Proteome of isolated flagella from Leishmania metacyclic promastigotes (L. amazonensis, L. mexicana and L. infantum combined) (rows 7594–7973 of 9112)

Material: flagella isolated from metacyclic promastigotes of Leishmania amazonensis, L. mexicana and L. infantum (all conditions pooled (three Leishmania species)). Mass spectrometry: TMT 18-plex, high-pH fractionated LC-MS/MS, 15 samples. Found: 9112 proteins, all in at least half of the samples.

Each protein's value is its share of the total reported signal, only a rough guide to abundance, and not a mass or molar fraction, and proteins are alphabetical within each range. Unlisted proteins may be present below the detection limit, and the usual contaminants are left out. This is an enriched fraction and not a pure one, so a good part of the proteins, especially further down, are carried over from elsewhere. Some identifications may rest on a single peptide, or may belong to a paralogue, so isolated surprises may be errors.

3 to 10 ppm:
* A0A1B2BGM7, Putative lanosterol 14-alpha-demethylase
* ALG3, Putative dolichyl-P-Man:GDP-Man5GlcNAc2-PP-dolichyl alpha-1,3-mannosyltransferase [Q4Q1L8]
* CGC20_0245, Uncharacterized protein [A0A504XBW4]
* CGC20_0620, Uncharacterized protein [A0A504XC05]
* CGC20_10125, Kinesin motor domain family protein [A0A504Y477]
* CGC20_12390, phosphatidylinositol 3-kinase [A0A504XFU6]
* CGC20_12820, ATP-dependent DNA helicase [A0A504X072]
* CGC20_16230, Translation initiation factor IF-2, mitochondrial [A0A504XZG3]
* CGC20_16895, Hypothetical_protein_conserved [A0A504XM91]
* CGC20_1780, N-terminal region of Chorein, a TM vesicle-mediated sorter family protein [A0A504XN38]
* CGC20_18860, Ubiquitin fusion degradation protein UFD1 family protein [A0A3Q8IWM4]
* CGC20_18930, Methylenetetrahydrofolate reductase [A0A3Q8IJZ9]
* CGC20_19080, Hypothetical_protein_conserved [A0A504XPV1]
* CGC20_1965, Transmembrane protein [A0A504XS73]
* CGC20_19815, Probable Zinc-ribbon domain-containing protein [A0A504XLH7]
* CGC20_20020, RanBP2-type domain-containing protein [A0A504XLD6]
* CGC20_23015, ribonuclease Z [A0A504Y430]
* CGC20_23610, Uncharacterized protein [A0A504XAS0]
* CGC20_24820, Uncharacterized protein [A0A504XPB9]
* CGC20_25860, Hypothetical_protein_conserved [A0A504XTF5]
* CGC20_27700, Mitochondrial intermediate peptidase, putative [A0A3Q8IKU0]
* CGC20_28020, MORN repeat family protein [A0A3S7XBA2]
* CGC20_28915, 2OG-Fe(II) oxygenase family protein [A0A504XHC0]
* CGC20_2955, Integral membrane protein [A0A504WXH3]
* CGC20_3110, CRAL/TRIO domain family protein [A0A504WXI1]
* CGC20_31445, DUF1935 domain-containing protein [A0A504X8T2]
* CGC20_35525, Ras family protein [A0A504XXZ5]
* CGC20_35680, Nucleolar protein 16 [A0A3S7WR83]
* CGC20_37810, Phenazine biosynthesis-like family protein [A0A3Q8IJD5]
* CGC20_38305, NLI interacting factor-like phosphatase family protein [A0A3S7WT65]
* CGC20_4030, Amino acid permease, putative [E9BMF8]
* CGC20_9110, Uncharacterized protein [A0A504X9Z8]
* CGC20_9830, Uncharacterized protein [A0A504Y1N9]
* CGC20_9980, Uncharacterized protein [A0A504Y1S4]
* CGC21_10525, Uncharacterized protein [A0A504XVG7]
* CGC21_13710, Centrosomal protein POC5 [A0A3Q8IKC6]
* CGC21_14530, ADP-ribosylation factor family protein [A0A504XI12]
* CGC21_15435, Rab-GTPase-TBC domain family protein [A0A504XUE8]
* CGC21_1645, Signal peptidase complex subunit 3 [A0A3S5H6U6]
* CGC21_19455, Dynamin family protein [A0A504XYA0]
* CGC21_21230, Mitogen-activated protein kinase, putative [A0A3Q8ILL0]
* CGC21_22350, Protein kinase domain family protein [E9BJQ1]
* CGC21_22440, Bms1-type G domain-containing protein [A0A504Y2P5]
* CGC21_31795, Opioid growth factor receptor (OGFr) conserved domain-containing protein [A0A3Q8IFS6]
* CGC21_32120, Phosphatidate cytidylyltransferase [A0A3S7WZX3]
* CGC21_33540, Integral membrane protein [E9BBJ7]
* CGC21_34350, ATP-dependent DNA helicase [A0A504XJV3]
* CGC21_34410, RF-1 domain family protein [A0A504XM14]
* CGC21_37185, Transcription elongation factor-like protein [A0A3Q8IGU5]
* CGC21_37680, Uncharacterized protein [A0A3Q8IGN6]
* CGC21_4040, Putative methyltransferase family protein [A0A504XVT1]
* CGC21_4555, NAD-dependent epimerase/dehydratase domain-containing protein [A0A504XAZ3]
* CGC21_6025, PSP1 C-terminal conserved region family protein [A0A504X5Y9]
* CGC21_9965, Uncharacterized protein [A0A504XAG8]
* CUR178_00571, Uncharacterized protein [A0A836G155]
* CUR178_02440, ER membrane protein complex subunit 6 [A0A836GFC5]
* CUR178_04241, Dihydrolipoamide dehydrogenase [A0A836HC27]
* CUR178_04620, WW domain-containing protein [A0A836GK07]
* CUR178_04649, Cytochrome oxidase assembly protein-like protein [A0A836G4W4]
* CUR178_04799, Kinesin K39 [A0A836HUN0]
* CUR178_04967, Uncharacterized protein [A0A836KM95]
* CUR178_06195, Uncharacterized protein [A0A836KNZ8]
* CUR178_07573, coproporphyrinogen oxidase [A0A836H718]
* G0ZJF9, Protein AF-9 homolog
* G8FRC4, Single strand nuclease
* GDH, NAD-specific glutamate dehydrogenase [A4H874]
* GH5_00022, Tr-type G domain-containing protein [A0A836I7A4]
* GH5_00871, non-specific serine/threonine protein kinase [A0A836KYS5]
* GH5_00967, Uncharacterized protein [A0A836I283]
* GH5_01025, Ribosomal RNA-processing protein 7 C-terminal domain-containing protein [A0A836HWR3]
* GH5_01909, Zeta toxin domain-containing protein [A0A836HI93]
* GH5_03437, Uncharacterized protein [A0A836LCL5]
* GH5_04572, Exocyst complex component Sec6 [A0A836IRH5]
* GH5_08036, Prefoldin subunit [A0A836LM03]
* GH5_08068, Uncharacterized protein [A0A837A996]
* JIQ42_03746, Elongation factor Ts, mitochondrial [A0A836ILF6]
* JIQ42_04023, Mitochondrial SSU ribosomal protein [A0A836INE3]
* JIQ42_04800, WASH complex subunit 7 [A0A836IBX7]
* JIQ42_05864, Protein kinase domain-containing protein [A0A836IEC9]
* JIQ42_06501, Nop domain-containing protein [A0A836IHT8]
* JIQ42_07261, adenylate cyclase [A0A836I359]
* LBRM2904_24.2040, Cyclin_10 [A0A3P3Z855]
* LBRM2904_29.1250, protein-disulfide reductase [A0A3P3ZBP9]
* LBRM2904_30.0770, GrpE protein homolog [A0A3P3ZCE0]
* LBRM_06_0910, 2,4-dienoyl-coa reductase-like protein [A4H4Q6]
* LBRM_09_0570, Tyrosine specific protein phosphatases domain-containing protein [A4H5N2]
* LBRM_23_1980, sphingolipid 4-desaturase [A4HD58]
* LBRM_35_0680, Elongation factor G, mitochondrial [A4HNR7]
* LDBPK_010620, Rab-GTPase-TBC domain family protein [E9B7C6]
* LDBPK_030510, Uncharacterized protein [E9B7R9]
* LDBPK_261180, J domain-containing protein [E9BID0]
* LDBPK_262550, DnaJ domain containing protein, putative [E9BIR6]
* LDBPK_291520, Uncharacterized protein [E9BKV0]
* LDBPK_300310, Uncharacterized protein [E9BLC6]
* LDBPK_342070, Uncharacterized protein [E9BR05]
* LdCL_050014000, CPSF A subunit region containing protein, putative [A0A3S7WP76]
* LdCL_200017000, Calpain-like cysteine peptidase, putative [A0A3S7WW13]
* LdCL_230024100, Palmitoyltransferase [A0A3Q8ICN3]
* LdCL_260011300, Spliced leader RNA PSE-promoter transcription factor, putative [A0A3Q8ICN9]
* LdCL_280027600, Glycerophosphoryl diester phosphodiesterase, putative [A0A3S7X1Q6]
* LdCL_290012600, U3 small nucleolar ribonucleoprotein MPP10, putative [A0A3S7X283]
* LdCL_290020400, Uncharacterized protein [A0A3Q8IHA2]
* LdCL_320033700, SpoU rRNA Methylase family, putative [A0A3Q8IG35]
* LdCL_330025100, Mitochondrial RNA binding complex 1 subunit, putative [A0A3Q8IHV0]
* LdCL_340025800, FtsX-like permease family, putative [A0A3Q8IUL7]
* LdCL_340037300, Exosome subunit rrp6p-like, putative [A0A3S7X869]
* LdCL_350056300, PRORP domain-containing protein [A0A3Q8IIJ5]
* LdCL_360044400, Non-canonical E2 ubiquitin-conjugating enzyme C-terminal domain-containing protein [A0A3S7XBA3]
* LdCL_360070400, Conserved oligomeric Golgi complex subunit 2 [A0A3Q8II01]
* LDHU3_07.1040, 6-phosphofructo-2-kinase/fructose-26-biphosphatas e_putative/GeneDB:LmjF.07.0760 [A0A6J8F7P6]
* LDHU3_07.1360, RNA_binding_protein-like_protein/GeneDB:LmjF.07.1 000 [A0A6J8F647]
* LDHU3_08.0640, Hypothetical_protein_conserved [A0A6J8F4L4]
* LDHU3_09.0640, Hypothetical_protein_conserved [A0A6J8F8N6]
* LDHU3_12.0590, Hypothetical_protein_conserved [A0A6J8F9U0]
* LDHU3_28.2500, Putative_GTPase_activating_protein_for_Arf_putati ve/Pfam:PF01412 [A0A6J8FHZ0]
* LDHU3_28.3080, Cullin_2_putative/GeneDB:LmjF.28.2120 [A0A6J8FF93]
* LDHU3_31.0330, Hypothetical_protein_conserved [A0A6J8FIK9]
* LDHU3_31.3900, Fungal_tRNA_ligase_phosphodiesterase_domain_conta ining_protein_putative/Pfam:PF08302 [A0A6J8FKZ7]
* LDHU3_32.0470, Protein SEY1 homolog [A0A6J8FIV1]
* LDHU3_36.2670, DNA_mismatch_repair_protein_MSH6_putative/GeneDB: LmjF.36.1950 [A0A6J8FNQ4]
* LgM4147LRVhigh.12.00431.00070, SMP-LTD domain-containing protein [A0A1E1IRI0]
* LgM4147LRVhigh.22.01020.00060, Putative transcription factor-like protein [A0A1E1IW71]
* LgM4147LRVhigh.26.01270.00090, Zinc finger PHD-type domain-containing protein [A0A1E1IYV2]
* LgM4147LRVhigh.32.01860.00360, Uncharacterized protein [A0A1E1J3E0]
* LgM4147LRVhigh.34.02080.00210, Uncharacterized protein [A0A1E1J5D0]
* LINF_020006700, Phosphoglycan_beta_1_-3_galactosyltransferase [A0A6L0WHQ0]
* LINF_020011400, Hypothetical_protein_-_conserved [A0A6L0WGX8]
* LINF_040010200, Palmitoyl_acyltransferase_1_-_putative [A0A6L0WHH1]
* LINF_090005700, RNA-binding_protein_5_-__putative [A0A6L0WJ44]
* LINF_090008700, Cdc2-related_kinase_12 [A0A6L0WJ69]
* LINF_100010500, Leishmanolysin [A0A6L0WJR8]
* LINF_160010100, Hypothetical_protein_-_conserved [A0A6L0WYZ2]
* LINF_160020100, Hypothetical_protein_-_conserved [A0A6L0X306]
* LINF_170011900, Hypothetical_protein_-_conserved [A0A6L0X1L5]
* LINF_180016000, Cysteine_peptidase_-_Clan_CA_-_family_C2_-_putative [A0A6L0XC17]
* LINF_220009900, Hypothetical_protein_-_conserved [A0A6L0XDB7]
* LINF_230014000, Exocyst_complex_component_Sec10_-_putative [A0A6L0XPM7]
* LINF_230019100, Hypothetical_protein_-_conserved [A0A6L0XPS7]
* LINF_240011800, Myo-inositol/proton_symporter_(MIT) [A0A6L0XQP2]
* LINF_270006500, SET_domain_containing_protein_-_putative [A0A6L0XH25]
* LINF_290010700, Ankyrin_repeats_(3_copies)_-_putative [A0A6L0XUC7]
* LINF_290020100, RNA_binding_protein_-_putative [A0A6L0XIR6]
* LINF_310014200, Hypothetical_protein_-_conserved [A0A6L0XMR8]
* LINF_310038600, Component_of_IIS_longevity_pathway_SMK-1_-_putative [A0A6L0XWC6]
* LINF_320024500, Cation_efflux_family_-_putative [A0A6L0XWY9]
* LINF_320025700, 18S rRNA aminocarboxypropyltransferase [A0A6L0XLN7]
* LINF_330005600, WD_domain_-_G-beta_repeat_-_putative [A0A6L0XP60]
* LINF_350015900, Hypothetical_protein [A0A6L0XQ76]
* LINF_350016200, dolichyl-diphosphooligosaccharide--protein glycotransferase [A0A6L0Y0L1]
* LINF_350055900, Polyadenylate-binding protein [A0A6L0XRD0]
* LINF_360028500, Hypothetical_protein_-_conserved [A0A6L0XTI7]
* LINJ_01_0460, Uncharacterized protein [A4HRG7]
* LINJ_15_1210, Putative inositol/phosphatidylinositol phosphatase [E9AGM3]
* LINJ_17_0940, Uncharacterized protein [A4HXG2]
* LINJ_18_0240, Uncharacterized protein [A4HXQ0]
* LINJ_20_1500, Uncharacterized protein [A4HYY8]
* LINJ_24_0010, Protein-serine/threonine kinase [A4I0M4]
* LINJ_25_2550, Tagatose-6-phosphate kinase-like protein [E9AHA4]
* LINJ_26_0130, Uncharacterized protein [A4I1V2]
* LINJ_26_1330, Putative DNA ligase [A4I264]
* LINJ_27_0280, Uncharacterized protein [A4I2L6]
* LINJ_27_0390, Putative nucleoporin [A4I2M5]
* LINJ_27_0880, Uncharacterized protein [A4I2Q3]
* LINJ_28_1600, Qa-SNARE protein [E9AHG5]
* LINJ_28_1640, Uncharacterized protein [A4I3N0]
* LINJ_29_1080, Uncharacterized protein [A4I4F7]
* LINJ_29_2260, Protein kinase domain-containing protein [A4I4S4]
* LINJ_30_1730, Uncharacterized protein [A4I5K0]
* LINJ_31_3260, Methylcrotonoyl-coa carboxylase biotinylated subunitprotein-like protein [A4I7C0]
* LINJ_32_2280, Uncharacterized protein [A4I837]
* LINJ_32_2950, Putative RNA-binding protein [A4I8A2]
* LINJ_34_2540, PH-like domain-containing protein [A4IA47]
* LINJ_35_0110, Coatomer subunit zeta [A4IAR2]
* LINJ_35_2710, Putative ankyrin repeat protein [A4IBD4]
* LINJ_35_4010, Protein kinase A catalytic subunit isoform 2 [A4IBT4]
* LMJF_04_0230, Uncharacterized protein [Q9U191]
* LMJF_06_0200, GRAM domain-containing protein [Q4QJ59]
* LMJF_06_0330, Uncharacterized protein [Q4QJ46]
* LMJF_10_0200, Putative mitogen-activated protein kinase [Q4QHJ8]
* LMJF_10_0360, Putative folate/biopterin transporter [Q4QHI2]
* LMJF_14_0230, Exocyst complex component EXOC2/Sec5 N-terminal domain-containing protein [Q4QFW2]
* LMJF_17_0470, Uncharacterized protein [Q4QEE7]
* LMJF_20_0810, Vesicle-fusing ATPase [Q4QCW5]
* LMJF_21_0770, C3H1-type domain-containing protein [Q4QCD6]
* LMJF_21_1558, Metaxin glutathione S-transferase domain-containing protein [Q4QC36]
* LMJF_22_0860, Stealth protein CR3 conserved region 3 domain-containing protein [Q4QBR1]
* LMJF_22_1070, Uncharacterized protein [Q4QBP0]
* LMJF_23_0500, Transmembrane protein [Q4QBC4]
* LMJF_24_0620, Ubiquitin carboxyl-terminal hydrolase [Q4QAS1]
* LMJF_26_1750, Uncharacterized protein [Q4Q918]
* LMJF_27_1170, CS domain-containing protein [E9AD95]
* LMJF_27_2370, Uncharacterized protein [E9ACV7]
* LMJF_28_2970, Uncharacterized protein [Q4Q7W5]
* LMJF_30_0620, Ribosome biogenesis regulatory protein [Q4Q7P4]
* LMJF_30_2870, BSD domain-containing protein [Q4Q705]
* LMJF_31_0700, Putative ATP-dependent zinc metallopeptidase [Q4Q6J3]
* LMJF_32_1210, Pentacotripeptide-repeat region of PRORP domain-containing protein [Q4Q5G1]
* LMJF_32_3940, PIN domain-containing protein [Q4Q4M8]
* LMJF_34_0410, Uncharacterized protein [Q4Q3G7]
* LMJF_34_4120, AB hydrolase-1 domain-containing protein [Q4Q2C9]
* LMJF_35_0640, Beta-fructofuranosidase-like protein [E9AEN9]
* LMJF_36_2880, Abnormal spindle-like microcephaly-associated protein ASH domain-containing protein [Q4Q1D1]
* LMJF_36_3090, Thioredoxin domain-containing protein [Q4Q1B0]
* LMJF_36_5260, Putative adaptin [Q4Q0N6]
* LMXM_01_0260, Enkurin domain-containing protein [E9AJB2]
* LMXM_01_0680, Uncharacterized protein [E9AJF5]
* LMXM_03_0360, Uncharacterized protein [E9AJS0]
* LMXM_03_0760, Uncharacterized protein [E9AJV9]
* LMXM_04_0500, Polymerase nucleotidyl transferase domain-containing protein [E9AK32]
* LMXM_04_0530, Uncharacterized protein [E9AK35]
* LMXM_04_0780, Putative heat shock protein [E9AK61]
* LMXM_04_0920, Uncharacterized protein [E9AK73]
* LMXM_06_0360, Uncharacterized protein [E9AKR4]
* LMXM_06_0412, C2H2-type domain-containing protein [E9AKR9]
* LMXM_06_0630, Uncharacterized protein [E9AKU2]
* LMXM_06_0830, Putative lipin [E9AKW1]
* LMXM_06_1210, CCZ1/INTU/HSP4 first Longin domain-containing protein [E9AL00]
* LMXM_07_0831, Uncharacterized protein [E9ALA0]
* LMXM_08_0040, LisH domain-containing protein [E9AM82]
* LMXM_08_1090, Putative histone deacetylase [E9AMH8]
* LMXM_08_29_1620, REH2 DRSM domain-containing protein [E9ALQ9]
* LMXM_08_29_1810, Folliculin/SMCR8 longin domain-containing protein [E9ALP3]
* LMXM_08_29_1910, Uncharacterized protein [E9ALN3]
* LMXM_09_0105, Uncharacterized protein [E9AML2]
* LMXM_09_0345, Uncharacterized protein [E9AMN4]
* LMXM_10_0080, Guanine nucleotide-binding protein subunit beta-like protein [E9AN14]
* LMXM_11_0140, PSP1 C-terminal domain-containing protein [E9ANG0]
* LMXM_11_0670, Nodulin-like domain-containing protein [E9ANL2]
* LMXM_12_0320, Myotubularin phosphatase domain-containing protein [E9ANV9]
* LMXM_12_0610, Cdc23 domain-containing protein [E9ANY8]
* LMXM_13_0100, Uncharacterized protein [E9AP44]
* LMXM_13_1610, Kinesin-like protein [E9API5]
* LMXM_14_0790, HECT domain-containing protein [E9APS4]
* LMXM_14_1000, Mitochondrial carrier protein [E9APU5]
* LMXM_14_1380, Uncharacterized protein [E9APY6]
* LMXM_15_0185, Uncharacterized protein [E9AQ16]
* LMXM_15_0300, Putative ecotin [E9AQ32]
* LMXM_15_0700, F-box domain-containing protein [E9AQ68]
* LMXM_15_1170, Transcription factor IIB C-terminal module 1 domain-containing protein [E9AQA7]
* LMXM_17_0850, Uncharacterized protein [E9AR58]
* LMXM_17_0990, Uncharacterized protein [E9AR71]
* LMXM_17_1070, Uncharacterized protein [E9AR79]
* LMXM_18_0500, Uncharacterized protein [E9ARI7]
* LMXM_18_0850, HECT domain-containing protein [E9ARM2]
* LMXM_18_1020, Flagellum transition zone component [E9ARN9]
* LMXM_18_1120, AN1-type domain-containing protein [E9ARP9]
* LMXM_20_0220, Exportin-1/Importin-beta-like domain-containing protein [E9AUG2]
* LMXM_20_1050, Uncharacterized protein [E9AUP3]
* LMXM_20_1080, Uncharacterized protein [E9AUP7]
* LMXM_20_1120, non-specific serine/threonine protein kinase [E9AUQ1]
* LMXM_20_1150, Pre-mRNA-splicing factor 38 [E9AUQ4]
* LMXM_21_0170, Uncharacterized protein [E9AUY4]
* LMXM_21_0300, Uncharacterized protein [E9AUZ7]
* LMXM_21_0843, Transmembrane protein [E9AV57]
* LMXM_22_0220, DUF1736 domain-containing protein [E9AVK5]
* LMXM_22_0240, Uncharacterized protein [E9AVK7]
* LMXM_22_0610, E2 ubiquitin-conjugating enzyme [E9AVP3]
* LMXM_22_1420, Putative aquaporin [E9AVX4]
* LMXM_24_1290, Uncharacterized protein [E9AWX1]
* LMXM_24_1480, START domain-containing protein [E9AWZ4]
* LMXM_25_0690, Uncharacterized protein [E9AXE6]
* LMXM_25_1280, Cullin family profile domain-containing protein [E9AXK6]
* LMXM_25_2050, Putative helicase-like protein [E9AXT7]
* LMXM_26_0580, ApaG domain-containing protein [E9AY37]
* LMXM_26_1460, Membrane-associated protein [E9AYC5]
* LMXM_26_2270, Uncharacterized protein [E9AYK7]
* LMXM_27_0200, C3H1-type domain-containing protein [E9AYS2]
* LMXM_27_0560, Protein kinase domain-containing protein [E9AYV7]
* LMXM_27_0840, SEC7 domain-containing protein [E9AYY6]
* LMXM_27_1580, Putative amino acid transporter [E9AZ62]
* LMXM_28_0430, Uncharacterized protein [E9AZK3]
* LMXM_28_0790, protein-tyrosine-phosphatase [E9AZP2]
* LMXM_28_1520, Basal body component [E9AZX2]
* LMXM_28_1690, Sulfate transporter-like protein [E9AZY8]
* LMXM_28_2590, ADP-ribosylglycohydrolase [E9B083]
* LMXM_28_2870, Uncharacterized protein [E9B0A9]
* LMXM_29_0640, Uncharacterized protein [E9B0I9]
* LMXM_29_0990, Uncharacterized protein [E9B0M8]
* LMXM_29_1130, Uncharacterized protein [E9B0P2]
* LMXM_29_1700, AAA+ ATPase domain-containing protein [E9B0U2]
* LMXM_29_1960, 21S rRNA pseudouridine(2819) synthase [E9B0W6]
* LMXM_29_1980, C2H2-type domain-containing protein [E9B0W9]
* LMXM_29_2200, C3H1-type domain-containing protein [E9B0Z3]
* LMXM_29_2250, Conserved zinc-finger protein [E9B0Z8]
* LMXM_29_2650, Ubiquitin-like domain-containing protein [E9B137]
* LMXM_29_2660, Uncharacterized protein [E9B138]
* LMXM_30_0150, Protein SirB1 N-terminal domain-containing protein [E9B1G3]
* LMXM_30_1560, Uncharacterized protein [E9B1V6]
* LMXM_30_2650, Acetoin dehydrogenase e3 component-like protein [E9B264]
* LMXM_30_2930, Uncharacterized protein [E9B293]
* LMXM_31_0473, Replication termination factor 2 [E9B2G9]
* LMXM_31_1100, Putative exportin 1 [E9B2N5]
* LMXM_31_1460, non-specific serine/threonine protein kinase [E9B2S1]
* LMXM_31_1670, Putative NAD+ synthase [E9B2U3]
* LMXM_31_2130, RRM domain-containing protein [E9B2Z3]
* LMXM_31_2810, Putative RNA-binding protein [E9B360]
* LMXM_32_0730, Uncharacterized protein [E9B3Q5]
* LMXM_32_1035, OCRE domain-containing protein [E9B3T7]
* LMXM_32_2040, Nuclear pore complex protein [E9B442]
* LMXM_32_2380, Putative Golgi reassembly stacking protein (GRASP homologue) [E9B477]
* LMXM_32_2670, GRIP domain-containing protein [E9B4A7]
* LMXM_32_3100, Fe2OG dioxygenase domain-containing protein [E9B4F0]
* LMXM_32_3250, Kinetoplast-associated protein-like protein [E9B4G4]
* LMXM_33_0120, Putative adenylate kinase b [E9B4H9]
* LMXM_33_3150, Transmembrane protein [E9B5A4]
* LMXM_34_0390, Uncharacterized protein [E9B5S7]
* LMXM_34_0870, Telomere length regulation protein conserved domain-containing protein [E9B5W7]
* LMXM_34_1060, RRM domain-containing protein [E9B5Y6]
* LMXM_34_1790, DNA polymerase II subunit 2 [E9B656]
* LMXM_34_1930, Uncharacterized protein [E9B670]
* LMXM_34_2300, Uncharacterized protein [E9B6B0]
* LMXM_34_2840, Putative aminotransferase [E9B6G3]
* LMXM_34_2860, Alb1 [E9B6G5]
* LMXM_34_3280, Putative 60S ribosomal subunit protein L31 [E9B6K7]
* LMXM_34_3530, Uncharacterized protein [E9B6N2]
* LMXM_34_5230, tRNA (guanine-N(7)-)-methyltransferase [E9B749]
* LMXM_36_0090, Uncharacterized protein [E9ASC7]
* LMXM_36_2140, FCP1 homology domain-containing protein [E9ASZ1]
* LMXM_36_2240, Gamma tubulin complex component protein N-terminal domain-containing protein [E9AT01]
* LMXM_36_2440, FYVE-type domain-containing protein [E9AT21]
* LMXM_36_2460, Uncharacterized protein [E9AT23]
* LMXM_36_2710, Putative mitochondrial ATP-dependent zinc metallopeptidase [E9AT49]
* LMXM_36_3820, Uncharacterized protein [E9ATG4]
* LMXM_36_4660, VPS9 domain-containing protein [E9ATQ0]
* LMXM_36_5050, 32 kDa ER-associated protein [E9ATT9]
* LMXM_36_5090, Casein kinase II subunit beta [E9ATU3]
* LMXM_36_5760, Rab3-GAP regulatory subunit N-terminal domain-containing protein [E9AU10]
* LMXM_36_6870, EVE domain-containing protein [E9AUC3]
* LPMP_191070, PIN domain-containing protein [A0A088RQB9]
* LPMP_203090, Uncharacterized protein [A0A088RRF8]
* LPMP_204390, Uncharacterized protein [A0A088RPP0]
* LPMP_230100, RecQ mediated genome instability protein 1 OB-fold domain-containing protein [A0A088RQR1]
* LPMP_354050, Uncharacterized protein [A0A088S4I2]
* LSCM1_00195, Paraflagellar rod protein [A0A836K8J9]
* LSCM1_01096, Uncharacterized protein [A0A836G5V0]
* LSCM1_01231, Katanin p80 subunit C-terminal domain-containing protein [A0A836GXP8]
* LSCM1_01623, Iron/zinc transporter protein-like protein [A0A836KCQ3]
* LSCM1_02078, CS domain-containing protein [A0A836GI55]
* LSCM1_02608, 33 kDa inner dynein arm light chain, axonemal [A0A836H1Z3]
* LSCM1_02749, Diphthamide synthesis protein [A0A836H282]
* LSCM1_03351, ATP-dependent RNA helicase [A0A836HE82]
* LSCM1_04591, DNA topoisomerase [A0A836GUI0]
* LSCM1_05148, Cyclin 10 [A0A836KKN8]
* LSCM1_06122, Stealth protein CR2 conserved region 2 domain-containing protein [A0A836KUJ5]
* LSCM1_07352, Splicing factor ptsr1-like protein [A0A836KX76]
* LSCM1_07472, Pescadillo homolog [A0A836H646]
* LSCM1_07574, Leucine-rich repeat protein [A0A836H458]
* LSCM1_07834, cysteine--tRNA ligase [A0A836HX42]
* LSCM1_07990, Qb-SNARE protein [A0A836H4K5]
* LSCM4_02818, Uncharacterized protein [A0A836GDG4]
* LSCM4_05128, C2H2-type domain-containing protein [A0A836GP32]
* LSCM4_05573, Tubulin tyrosine ligase [A0A836HSW2]
* LSCM4_05825, YbaK/aminoacyl-tRNA synthetase-associated domain-containing protein [A0A836GD75]
* LtaPh_0512900, Protein phosphatase type 1 regulator-like protein [A0A640K9A5]
* LtaPh_0704800, Bms1-type G domain-containing protein [A0A640KAL8]
* LtaPh_0802700, Ribosomal protein L2, putative [A0A640KEJ0]
* LtaPh_0905700, Uncharacterized protein [A0A640KFM9]
* LtaPh_1815900, Uncharacterized protein [A0A640KF18]
* LtaPh_2100700, Guanine nucleotide-binding protein subunit beta-like protein [A0A640KLB7]
* LtaPh_2102200, Major vault protein-like protein [A0A640KGN1]
* LtaPh_2411300, Uncharacterized protein [A0A640KHL0]
* LtaPh_2415600, Unspecified product [A0A640KNH1]
* LtaPh_2508000, Protein phosphatase, putative [A0A640KNZ7]
* LtaPh_2510300, Dynein heavy chain, putative [A0A640KI10]
* LtaPh_2602900, Aminopeptidase-like protein [A0A640KJI6]
* LtaPh_2900600, tryptophan--tRNA ligase [A0A640KL94]
* LtaPh_2913300, EF-hand domain-containing protein [A0A640KLC1]
* LtaPh_3000800, Uncharacterized protein [A0A640KML4]
* LtaPh_3037200, Uncharacterized protein [A0A640KNC5]
* LtaPh_3416500, Uncharacterized protein [A0A640KR52]
* LtaPh_3423700, Uncharacterized protein [A0A640KRC3]
* LtaPh_3424400, C2 domain-containing protein [A0A640KRD3]
* LtaPh_3509400, Aspartate aminotransferase, putative [A0A640KS56]
* LtaPh_3535000, Plant heme peroxidase family profile domain-containing protein [A0A640KUT0]
* LtaPh_3626100, Uncharacterized protein [A0A640KUX5]
* LtaPh_3649100, Mitochondrial RNA binding complex 1 subunit [A0A640KVI0]
* LtaPh_3662800, Cytoplasmic tRNA 2-thiolation protein 1 [A0A640KWW1]
* PABP3, Poly(A)-binding protein 3 [Q4QA88]
* Q25330, Cyclin-dependent kinases regulatory subunit
* TRF4, TATA box-binding protein-like 1 [Q2TCV3]